# HexCer 44:4;O2

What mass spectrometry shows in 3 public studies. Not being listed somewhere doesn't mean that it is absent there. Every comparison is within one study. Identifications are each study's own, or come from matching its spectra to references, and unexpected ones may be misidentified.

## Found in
* cerebral cortex (Mus musculus); 1 study
* feces (Mus musculus); 1 study
* liver (Mus musculus); 1 study
* brain (Mus musculus); 1 study